## Arabidopsis thaliana AT3g61540/F2A19_140 (F2A19.140)

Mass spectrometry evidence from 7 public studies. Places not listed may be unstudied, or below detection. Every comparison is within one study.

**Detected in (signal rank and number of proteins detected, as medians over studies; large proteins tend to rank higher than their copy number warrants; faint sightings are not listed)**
- seed [rank 1100 of 4600 (2 studies, 850 to 1300)]
- seedling [rank 2700 of 5300 (2 studies, 2400 to 3000)]
- whole plant [rank 6300 of 10000 (1 study)]

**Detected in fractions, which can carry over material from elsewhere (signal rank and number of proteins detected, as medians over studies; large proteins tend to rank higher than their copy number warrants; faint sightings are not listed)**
- cell suspension culture, soluble fraction [rank 1700 of 6000 (1 study)]

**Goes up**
- Cvi-0 vs Col-0, imbibed seeds, monosomal fraction — seeds of Arabidopsis thaliana accession Cvi-0 vs seeds of Arabidopsis thaliana accession Col-0 — 2.7x (n=3)

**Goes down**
- 48 h vs 26 h after imbibition — seeds of Arabidopsis thaliana Col-0 — 2.5x (n=3)